**Mus musculus Tmem106c, Transmembrane protein 106C [Q80VP8]**

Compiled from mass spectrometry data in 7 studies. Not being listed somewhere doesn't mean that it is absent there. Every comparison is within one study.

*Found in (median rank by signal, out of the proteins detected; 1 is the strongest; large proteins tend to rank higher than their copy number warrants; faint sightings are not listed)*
full-grown oocytes — rank 1800 of 3800 (2 studies, 1400 to 2200)
BV-2 cells — rank 5600 of 8100 (1 study)

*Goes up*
Compound 27 Elovl1 inhibitor (5 days) vs vehicle — cytoplasmic fraction of bone marrow cells from INR leukemic mice co-cultured with bone marrow endothelial cells — 1.9x (n=3)
postnatal day 15 vs day 10 — oocytes isolated from mouse ovaries — quantified only in P15 (n=6)

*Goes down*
methyl beta-cyclodextrin (24 h) vs vehicle — membrane fraction of bone marrow cells from INR leukemic mice cultured ex vivo — 1.8x (n=3)
Ndufs4 knockout vs non-targeting control — allograft tumors of mouse melanoma cells grown in C57BL/6 mice — 2x (n=4)
4F mini-oocytes (day 21) vs in vivo fully grown oocytes — oocyte-like cells (mini-oocytes) induced in culture from mouse embryonic stem cells vs fully grown oocytes collected from ovaries of mice — quantified only in In vivo oocytes (n=3)
8F mini-oocytes (day 21) vs in vivo fully grown oocytes — oocyte-like cells (mini-oocytes) induced in culture from mouse embryonic stem cells vs fully grown oocytes collected from ovaries of mice — 4.6x (n=3)

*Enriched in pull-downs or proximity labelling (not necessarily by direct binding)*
LysoTag lysosome IP vs mock IP, wild-type VPS35 — anti-HA pull-downs from immortalized mouse embryonic fibroblasts — 8.7x (n=6)